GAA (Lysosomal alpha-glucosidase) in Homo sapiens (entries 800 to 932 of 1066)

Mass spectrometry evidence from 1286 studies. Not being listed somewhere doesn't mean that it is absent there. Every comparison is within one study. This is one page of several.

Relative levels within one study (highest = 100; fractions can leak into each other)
* astrocytes 100, GIN8 cells 56, GIN28 cells 55, GIN31 cells 38
* pancreatic stellate cells 100, PANC-1 and stellate cell co-culture 47
* OVSAHO cells 100, CaOV3 cells 70, KURAMOCHI cells 69, SK-OV-3 cells 37, down to ES-2 cells 13
* fractions of neural stem cells: cytosol 100, whole 87, nucleus 22
* NOMO-1 cells 100, MOLM-16 cells 37, K562 cells 18
* fractions of HEK293T cells: REEP5-positive ER membrane vesicles 100, microsomes 33, whole 24
* fractions of HEK293T cells: SEC61b-positive ER membrane vesicles 100, microsomes 37, whole 26

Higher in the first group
* human 1BR3-hTERT immortalized fibroblasts; 6 Gy irradiation (48 h) vs untreated, in PBRM1 knockout cells: 2x (n=2)
* human 22Rv1 prostate cancer cells vs human RWPE-1 benign prostate epithelial cells; 22Rv1 prostate cancer cells vs benign RWPE-1 cells, both in MEM: 10x (n=3)
* human A549 lung carcinoma cells (lysate); actinomycin D + nutlin-3a vs untreated: 1.6x (n=3)
* human A549 lung adenocarcinoma cells expressing ACE2 and H2B-mRFP, infected with SARS-CoV-2; MDM2 knockout vs non-targeting control, both infected with SARS-CoV-2: 1.6x (n=4)
* human A549 lung adenocarcinoma cells pre-treated with interferon alpha; RTCB knockout vs non-targeting control, both pre-treated with interferon alpha: 1.7x (n=4)
* human A549 lung adenocarcinoma cells; bleomycin (60 ug/mL, 72 h) vs DMSO control: 2.1x (n=5)
* albumin-depleted amniotic fluid from pregnant women; about 31-33 weeks vs about 20 weeks of gestation: 1.4x (n=7)
* albumin-depleted amniotic fluid from pregnant women; about 31-33 weeks vs about 26 weeks of gestation: 1.5x (n=7)
* primary human brain microvascular endothelial cells expanded in culture; 100 µM paraquat (24 h) vs untreated: 2.2x (n=3)
* surgically resected breast tissue from patients with triple-negative breast cancer; triple-negative breast tumor vs matched adjacent non-tumor tissue: 2.2x (n=9)
* engineered cardiac microtissues from human embryonic stem cell-derived cardiomyocytes and fibroblasts; hESC-macrophage engraftment vs no macrophages, day 3: 3.7x (n=7)
* engineered cardiac microtissues from human embryonic stem cell-derived cardiomyocytes and fibroblasts; hESC-macrophage engraftment vs no macrophages, day 14: 2.6x (n=9)
* human CD4+ T cells infected in vitro with wild-type HIV-1; tazemetostat vs DMSO, wild-type HIV-1 infection: 1.8x (n=6)
* human cerebral organoids derived from stem cells; day 70 vs day 0 of differentiation: 1.4x (n=4)
* human cerebral organoids derived from stem cells; day 120 vs day 0 of differentiation: 1.5x (n=4)
* 10-week cortical organoids differentiated from human induced pluripotent stem cells vs human induced pluripotent stem cells (UCLiOO017-A-1 line); cortical organoids (IDMA medium) vs undifferentiated iPSCs: 4x (n=3)
* 10-week cortical organoids differentiated from human induced pluripotent stem cells vs human induced pluripotent stem cells (UCLiOO017-A-1 line); cortical organoids (BrainPhys medium) vs undifferentiated iPSCs: 2.6x (n=3)
* normal human dermal fibroblasts cultured in vitro; conversion into adipocyte-like cells vs non-converted fibroblasts: 2.6x (n=6)
* human neural stem cells differentiated in culture for 14 days vs human neural stem cells in culture; 14 days of differentiation (PBS) vs undifferentiated: 1.6x (n=3)
* human neocortex-derived neuroepithelial stem cell cultures; 30 days of differentiation vs undifferentiated stem cells: 4.3x (n=3)
* human neocortex-derived neuroepithelial stem cell cultures; 60 days of differentiation vs undifferentiated stem cells: 9.4x (n=3)
* human neocortex-derived neuroepithelial stem cell cultures; 90 days of differentiation vs undifferentiated stem cells: 7.5x (n=3)
* human neocortex-derived neuroepithelial stem cell cultures; 120 days of differentiation vs undifferentiated stem cells: 17x (n=2)
* conditioned medium of human DiFi colorectal cancer cells; 3D bioreactor vs 2D plate culture, exomeres: 4.1x (n=3)
* conditioned medium of human DiFi colorectal cancer cells; 3D bioreactor vs 2D plate culture, supermeres: 3.1x (n=3)
* embryoid bodies differentiated from human hi12 iPSCs vs human hi12 induced pluripotent stem cells; embryoid bodies vs iPSCs: 2.2x (n=3)
* embryoid bodies differentiated from human H9 embryonic stem cells vs human H9 embryonic stem cells; embryoid body differentiation vs undifferentiated stem cells: 1.7x (n=3)
* embryoid bodies differentiated from human HS980 embryonic stem cells vs human HS980 embryonic stem cells; embryoid body differentiation vs undifferentiated stem cells: 2.2x (n=3)
* patient-derived GNS166 glioma stem cells; 5 µM DDI199 (48 h) vs untreated: 3.6x (n=3)
* human GSC456 glioblastoma stem cells; YRDC knockdown vs control knockdown, both in high threonine medium: 1.4x (n=4)
* human HEK293 cells; MRPS27 knockout vs wild type: 2.6x (n=4)
* human HEK293 Flp-In T-REx cells; ATP5MG-tFT vs ILE-Deg-tFT expression: 1.5x (n=4)
* human HEK293 cells; COX6B1 knockout vs wild type: 1.7x (n=3)
* human HEK293 cells; ATP5F1B knockout vs wild type: 2.7x (n=3)
* human HEK293 cells; SDHA knockout vs control: 1.9x (n=3)
* human HEK293 wild-type cells; hypoxia (1% O2, 1 week) vs normoxia (21% O2): 1.8x (n=3)
* human HEK293T cells; chronic heat stress 39 °C for 4 days vs 37 °C, wild type: 1.7x (n=3)
* human HEK293T cells; chronic heat stress 39 °C for 4 days vs 37 °C, Hsp90β knockout: 2.3x (n=3)
* human Hep3B hepatoma cells with endogenous PNPLA3 (HiBiT-tagged); PNPLA3-I148M vs wild-type PNPLA3: 1.3x (n=8)
* human Hep3B hepatoma cells with endogenous PNPLA3 (HiBiT-tagged); PNPLA3-I148M vs wild-type PNPLA3, both treated with oleic acid for 16 h: 1.4x (n=8)
* secreted proteins in serum-free conditioned medium of human HS-5 bone marrow stromal cells; LYN knockout vs wild type: quantified only in LYN KO (n=3)
* human HT-1080 fibrosarcoma cells; miR-940 overexpression vs control pre-miR transfection: 2.1x (n=4)
* human HT29 colorectal cancer cells; PHD2 and GSTP1 double knockout vs control: 2.3x (n=3)
* human hTERT RPE-1 retinal pigment epithelial cells; ionizing radiation-induced senescence vs proliferating cells: 5.3x (n=4)
* NP-40-insoluble fraction of human IMR90 lung fibroblasts; replicative senescent vs proliferative: 2.3x (n=4)
* NP-40-insoluble fraction of human IMR90 lung fibroblasts; replicative senescent vs proliferative, both ATP-supplemented: 1.9x (n=4)
* NP-40-soluble fraction of human IMR90 lung fibroblasts; replicative senescent vs proliferative: 1.8x (n=4)
* NP-40-soluble fraction of human IMR90 lung fibroblasts; replicative senescent vs proliferative, both ATP-supplemented: 2x (n=4)
* total lysate of human IMR90 lung fibroblasts; replicative senescent vs proliferative: 2.1x (n=4)
* proliferative early-passage human IMR90 lung fibroblasts; Inflachromene (5 days) vs untreated: 2x (n=3)
* proliferative early-passage human IMR90 lung fibroblasts; serum starvation (0.01% FBS, 1 day) vs complete medium: 2.7x (n=3)
* human IMR90 lung fibroblasts; replicative senescent vs proliferative cells: 1.8x (n=4)
* human IMR90 lung fibroblasts; replicative senescence vs proliferative cells: 1.5x (n=4)
* human IMR90 lung fibroblasts; replicative senescence vs proliferative: 1.6x (n=4)
* human IMR90 lung fibroblasts; replicative senescence vs proliferative, both treated with 8 uM Bortezomib for 4 h: 1.6x (n=4)
* induced hepatocytes differentiated from human iPSCs in culture vs human induced pluripotent stem cells; induced hepatocytes vs iPSCs, both control: 5.9x (n=5)
* human hiPSC-derived Ngn2-induced neurons vs human hiPSCs; Ngn2-induced neurons (18 days) vs hiPSCs: 2.3x (n=2)
* human iPSC-derived NGN2-induced glutamatergic neurons; differentiation time point 10 vs time point 1: 4.9x (n=2)
* H9 human embryonic stem cells differentiating into induced neurons by NGN2 induction; day 1 vs day 0 of neuronal differentiation: 1.6x (n=2)
* H9 human embryonic stem cells differentiating into induced neurons by NGN2 induction; day 2 vs day 0 of neuronal differentiation: 4.7x (n=2)
* H9 human embryonic stem cells differentiating into induced neurons by NGN2 induction; day 4 vs day 0 of neuronal differentiation: 7.4x (n=2)
* H9 human embryonic stem cells differentiating into induced neurons by NGN2 induction; day 6 vs day 0 of neuronal differentiation: 6.5x (n=2); this study has 3 more such comparisons
* human iPSC-derived NGN2-induced glial-free excitatory neurons (igNeurons) differentiated from iPSCs; 9 days of differentiation vs undifferentiated iPSCs: 7.4x (n=3)
* human iPSC-derived NGN2-induced glial-free excitatory neurons (igNeurons) differentiated from iPSCs; day 40 neurons vs undifferentiated iPSCs: 3.9x (n=3)
* human iPSC-derived cells carrying doxycycline-inducible NGN2, cultured feeder-free; day 7 of neuronal induction vs undifferentiated iPSCs: 6.4x (n=3)
* human iPSC-derived cells carrying doxycycline-inducible NGN2, cultured feeder-free; day 14 of neuronal induction vs undifferentiated iPSCs: 5x (n=3)
* human iPSC-derived cardiomyocytes; day 60 vs day 5 of maturation, cTnC D65A mutant: 1.8x (n=3)
* human induced pluripotent stem cells differentiated into keratinocytes in culture; day 17 of differentiation vs day 0: 3x (n=5)
* human KOLF2.1J iPSCs differentiated into neurons in culture; day 3 of neuronal differentiation vs undifferentiated iPSCs: 6.3x (n=5)
* human KOLF2.1J iPSCs differentiated into neurons in culture; day 7 of neuronal differentiation vs undifferentiated iPSCs: 6.6x (n=5)
* human KOLF2.1J iPSCs differentiated into neurons in culture; day 10 of neuronal differentiation vs undifferentiated iPSCs: 6.1x (n=5)
* human KOLF2.1J iPSCs differentiated into neurons in culture; day 14 of neuronal differentiation vs undifferentiated iPSCs: 5.2x (n=5); this study has 2 more such comparisons
* human NGN3-inducible iPSC-derived neurons (NGN3m line) differentiated in culture; day 3 vs day 0 of doxycycline-induced NGN3 differentiation: 3.7x (n=3)
* human NGN3-inducible iPSC-derived neurons (NGN3m line) differentiated in culture; day 5 vs day 0 of doxycycline-induced NGN3 differentiation: 8.4x (n=3)
* human NGN3-inducible iPSC-derived neurons (NGN3m line) differentiated in culture; day 5 vs day 3 of doxycycline-induced NGN3 differentiation: 2.3x (n=3)
* human Ff-I01 iPSCs differentiated into hepatocyte-like cells in 2D culture; day 11 of differentiation vs day 0 iPSCs: 2.3x (n=3)
* human Ff-I01 iPSCs differentiated into hepatocyte-like cells in 2D culture; day 13 of differentiation vs day 0 iPSCs: 2.5x (n=3)
* human Ff-I01 iPSCs differentiated into hepatocyte-like cells in 2D culture; day 17 of differentiation vs day 0 iPSCs: 3.5x (n=2)
* human Ff-I01 iPSCs differentiated into hepatocyte-like cells in 2D culture; day 21 of differentiation vs day 0 iPSCs: 2.7x (n=3)
* lysosomes isolated by Lyso-IP from human K562 CRISPRi cells (total lysosomal extract); MYLIP knockdown vs non-targeting control: 1.4x (n=3)
* adjacent non-tumour kidney tissue from patients with chromophobe renal cell carcinoma; chromophobe renal cell carcinoma tumour vs adjacent healthy kidney tissue: 1.7x (n=10)
* immortalized human KM155C25 skeletal muscle satellite cells; differentiation day 1 (24 h) vs proliferating myoblasts (day -1): 1.5x (n=3)
* immortalized human KM155C25 skeletal muscle satellite cells; differentiation day 2 (48 h) vs proliferating myoblasts (day -1): 1.7x (n=3)
* immortalized human KM155C25 skeletal muscle satellite cells; differentiation day 3 (72 h) vs proliferating myoblasts (day -1): 1.9x (n=3)
* immortalized human KM155C25 skeletal muscle satellite cells; differentiation day 4 (96 h) vs proliferating myoblasts (day -1): 2x (n=3)
* RIPA-soluble protein fraction of human liver tissue; severe alcohol-related hepatitis vs healthy liver: 1.9x (n=11)
* RIPA-soluble protein fraction of human liver tissue; severe alcohol-related hepatitis vs alcohol-related cirrhosis: 2.1x (n=12)
* human LNCaP prostate cancer cells vs human RWPE-1 benign prostate epithelial cells; LNCaP prostate cancer cells vs benign RWPE-1 cells, both in MEM: 7.8x (n=3)
* human LUHMES cells differentiated towards neurons in culture; day 15 of differentiation vs day 0, wild type: 13x (n=3)
* human MCF-7 breast cancer cells FACS-sorted from 3D spheroids; co-culture with neural progenitor cells vs spheroids alone: 2x (n=4)
* human MCF7 breast cancer cells; STARD7 shRNA knockdown vs control shRNA: 1.9x (n=3)
* human MDA-MB-231 triple-negative breast cancer cells; cisplatin-resistant vs cisplatin-sensitive: 3.3x (n=3)
* human MDA-MB-231 breast cancer cells; palbociclib (7 days) vs DMSO, in serum-containing medium: 2x (n=2)
* human MDA-MB-231 breast cancer cells; palbociclib (7 days) vs DMSO, serum-free medium for the last 24 h: 2.1x (n=3)
* WHO grade I meningioma tumour tissue from patients; formalin-fixed paraffin-embedded vs fresh frozen preservation: 2.6x (n=8)
* human mesenchymal stem cells during induced adipogenic differentiation; day 2 vs day 0 of adipogenic induction, no inhibitor: 2x (n=3)
* human MM.1S multiple myeloma cells; E14 (1 µM, 18 h) vs DMSO: 1.5x (n=4)
* human MOLM-14 acute myeloid leukemia cells; 100 nM crenolanib vs DMSO control: 1.3x (n=3)
* primary human monocyte-derived macrophages differentiated in vitro from blood CD14+ monocytes; M2c (M-CSF, then IL-10) vs M1 (GM-CSF, then LPS and IFN-γ): 2.2x (n=4)
* immortalized human skeletal muscle cells (7304.1 line) in differentiation medium vs immortalized human skeletal muscle cells (7304.1 line) in proliferation medium; differentiation medium vs proliferation medium: 1.6x (n=3)
* primary human myotubes differentiated in culture from skeletal muscle myoblasts in serum-free medium; IGF1 supplementation vs none, day 9 of differentiation: 1.6x (n=4)
* primary human myotubes differentiated in culture from skeletal muscle myoblasts in serum-free medium; IGF1 supplementation vs none, day 10 of differentiation: 1.6x (n=4)
* human NB1 neuroblastoma cells; ALKAL2 with lorlatinib vs ALKAL2 alone, 24 h: 1.3x (n=2)
* neural progenitor cells differentiated from human induced pluripotent stem cells vs human induced pluripotent stem cells; neural progenitor cells vs pluripotent stem cells: 2x (n=6)
* 3D neural stem cell spheroids derived from human SBAD2 iPSCs by neural induction vs human SBAD2 induced pluripotent stem cells; day 21 neural stem cells vs day 0 iPSCs: 6.4x (n=5)
* human OCI-Ly18 diffuse large B cell lymphoma cells; DOT1L inhibitor plus EZH2 inhibitor vs DMSO: 2x (n=4)
* human OCI-Ly7 diffuse large B cell lymphoma cells; EZH2 inhibitor vs DMSO: 1.6x (n=4)
* human OCI-Ly8 diffuse large B cell lymphoma cells; EZH2 inhibitor vs DMSO: 1.8x (n=4)
* human OCI-Ly8 diffuse large B cell lymphoma cells; DOT1L inhibitor plus EZH2 inhibitor vs DMSO: 2.5x (n=4)
* human high-grade serous ovarian cancer cells; MEK inhibitor (72 h) vs DMSO: 1.9x (n=3)
* human PANC-1 pancreatic cancer cells; RMC-7977 (168 h) vs DMSO: 2x (n=3)
* human pancreatic ductal adenocarcinoma cells; sotorasib (3 days) vs DMSO: 1.5x (n=3)
* human PaTu-8902 pancreatic cancer cells; 5 uM brequinar (24 h) vs DMSO: 1.3x (n=3)
* human PaTu-8902 pancreatic cancer cells; 500 nM brequinar (7 days) vs DMSO: 2.5x (n=3)
* human PaTu-8902 pancreatic cancer cells; 5 uM brequinar (7 days) vs DMSO: 2.6x (n=3)
* human PaTu-8988T pancreatic cancer cells; 5 uM brequinar (24 h) vs DMSO: 1.7x (n=3)
* human PC3 prostate cancer cells vs human RWPE-1 benign prostate epithelial cells; PC3 prostate cancer cells vs benign RWPE-1 cells, both in MEM: 16x (n=3)
* single human PC3 prostate cancer cells; cisplatin-induced drug-resistant cells vs parental: 1.7x (n=72)
* orthotopic tumours from human VCaP prostate cancer cells grown in the prostate of male nude mice; castration-resistant VCaP-CR vs hormone-naive VCaP tumours: 2.8x (n=3)
* human RD embryonal rhabdomyosarcoma cells; STAU1 knockdown vs control: 1.9x (n=3)
* human ReNcell neural stem cells differentiated into neurons; day 3 vs day 0 of neuronal induction, 2D culture: 1.8x (n=2)
* human ReNcell neural stem cells differentiated into neurons; day 8 vs day 0 of neuronal induction, 2D culture: 2.4x (n=2)
* human ReNcell neural stem cells differentiated into neurons; day 18 vs day 0 of neuronal induction, 2D culture: 3.4x (n=2)
* human ReNcell neural stem cells differentiated into neurons; day 3 vs day 0 of neuronal induction, 3D culture: 2.4x (n=2); this study has 2 more such comparisons
* human RPE1 cells arrested in G1 with palbociclib; palbociclib 6 days vs 2 days: 1.9x (n=3)
* human SH-SY5Y neuroblastoma cells; retinoic acid (7 days) vs vehicle: 2.4x (n=3)